**CYP97C1 Carotene epsilon-monooxygenase, chloroplastic in Arabidopsis thaliana [Q6TBX7]**

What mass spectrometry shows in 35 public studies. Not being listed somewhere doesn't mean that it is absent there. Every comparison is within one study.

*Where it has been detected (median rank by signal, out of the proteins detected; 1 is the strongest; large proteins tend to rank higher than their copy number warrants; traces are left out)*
- leaf epidermis: no. 1200 of 3700 (1 study)
- leaf: no. 1200 of 3100 (7 studies, 720 to 3000)
- rosette: no. 1400 of 3800 (3 studies, 980 to 1600)
- seedling: no. 1700 of 4700 (11 studies, middle half 1600 to 2200)
- shoot: no. 1700 of 4400 (5 studies, 790 to 2300)
- leaf epidermis (Arabidopsis thaliana with Fusarium graminearum): no. 1900 of 3600 (1 study)
- whole plant: no. 2400 of 4600 (5 studies, 1700 to 4400)
- cell suspension culture: no. 2800 of 4800 (1 study)
- seed: no. 5400 of 7800 (1 study)

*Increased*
- 24 h white light vs 0 h (etiolated), in whole seedlings of Arabidopsis thaliana Col-0 grown 3 days in the dark: 2.5× (n=3)
- 48 h white light vs 0 h (etiolated), in whole seedlings of Arabidopsis thaliana Col-0 grown 3 days in the dark: 4.7× (n=3)
- 72 h white light vs 0 h (etiolated), in whole seedlings of Arabidopsis thaliana Col-0 grown 3 days in the dark: 6.5× (n=3)
- 96 h white light vs 0 h (etiolated), in whole seedlings of Arabidopsis thaliana Col-0 grown 3 days in the dark: 6× (n=3)

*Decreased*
- imbibed (48 h) vs after-ripened seeds, monosomal fraction, in seeds of Arabidopsis thaliana accession Cvi-0: 6.8× (n=3)
- Cvi-0 vs Col-0, imbibed seeds, monosomal fraction, in seeds of Arabidopsis thaliana accession Cvi-0 vs seeds of Arabidopsis thaliana accession Col-0: 8.3× (n=3)
- Cvi-0 vs Col-0, imbibed seeds, polysomal fraction, in seeds of Arabidopsis thaliana accession Cvi-0 vs seeds of Arabidopsis thaliana accession Col-0: 2.6× (n=3)
- 150 mM NaCl for 2 days vs untreated, in Col-0, in seedlings of Arabidopsis thaliana Col-0: 2.6× (n=3)
- var1-1 mutant vs wild type, under cold stress at 12 °C, in whole Arabidopsis thaliana plants: 5.2× (n=3)
- nitrogen starvation vs control with nitrogen, in atg5 knockout, in Arabidopsis thaliana plants: 4.3× (n=4)
- nitrogen starvation vs control with nitrogen, in atg7 knockout, in Arabidopsis thaliana plants: 3× (n=4)
- nitrogen starvation vs control with nitrogen, in atg8 nine-gene mutant, in Arabidopsis thaliana plants: 2.5× (n=4)